LGI3 (Leucine-rich repeat LGI family member 3) in Homo sapiens

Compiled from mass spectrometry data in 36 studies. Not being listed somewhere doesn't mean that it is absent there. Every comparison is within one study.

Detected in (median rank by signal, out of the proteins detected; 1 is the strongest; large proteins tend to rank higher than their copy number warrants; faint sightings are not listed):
* entorhinal cortex [rank 500 of 4800 (1 study)]
* CA1 region of hippocampus [rank 570 of 5300 (1 study)]
* lens capsule [rank 250 of 680 (2 studies, 240 to 250)]
* sensorimotor cortex [rank 780 of 3200 (1 study)]
* brainstem [rank 910 of 4000 (1 study)]
* cerebral cortex [rank 1200 of 5500 (4 studies, 730 to 3900)]
* brain parenchyma [rank 380 of 570 (1 study)]
* substantia nigra [rank 1200 of 5000 (2 studies, 640 to 1700)]
* white matter [rank 940 of 2600 (5 studies, 620 to 1500)]
* parietal cortex [rank 1200 of 3700 (1 study)]
* prefrontal cortex [rank 2000 of 8500 (1 study)]
* temporal cortex [rank 1600 of 4800 (2 studies)]
* middle temporal gyrus [rank 1500 of 3200 (1 study)]
* occipital cortex [rank 1700 of 3800 (1 study)]
* perirhinal cortex [rank 2000 of 4900 (1 study)]
* motor cortex [rank 1700 of 3000 (1 study)]
* premotor cortex [rank 1900 of 3700 (1 study)]
* cerebellum [rank 1900 of 3500 (2 studies)]
* frontal cortex [rank 2100 of 3900 (4 studies, 920 to 2200)]
* hippocampus [rank 2400 of 4800 (3 studies, 650 to 2900)]
* pancreatic islets [rank 2900 of 6900 (1 study)]
* brain [rank 2400 of 4500 (4 studies, 620 to 4200)]
* pheochromocytoma cells [rank 2200 of 3600 (1 study)]

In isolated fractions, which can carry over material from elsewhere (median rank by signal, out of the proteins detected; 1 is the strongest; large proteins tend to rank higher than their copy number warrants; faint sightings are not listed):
* brain white matter, myelin [rank 220 of 4600 (1 study)]
* spinal cord, synaptoneurosomes [rank 960 of 5500 (1 study)]
* angular gyrus, sarkosyl-insoluble fraction [rank 1300 of 7500 (1 study)]
* angular gyrus, Sarkosyl-soluble fraction [rank 1000 of 4000 (1 study)]
* cerebral cortex, synaptoneurosomes [rank 1400 of 5400 (1 study)]

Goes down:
* C9ORF72 frontotemporal dementia vs control — synaptosomes from postmortem human frontal cortex — 1.8-fold (n=10)
* semantic dementia vs non-demented controls — laser-microdissected grey matter of temporal cortex from human post-mortem brain — 1.9-fold (n=22)
* MS chronic inactive lesion vs control white matter — laser-microdissected formalin-fixed post-mortem human brain tissue — 32-fold (n=3)
* MS chronic inactive lesion vs MS periplaque white matter — laser-microdissected formalin-fixed post-mortem human brain tissue — 32-fold (n=3)

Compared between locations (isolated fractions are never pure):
* isolated cerebral vessels vs bulk cortical tissue — cortical brain tissue of healthy adult humans — 6.8-fold lower (n=4)
* white matter vs cortex in control brain — laser-microdissected formalin-fixed post-mortem human brain tissue — 15-fold higher (n=3)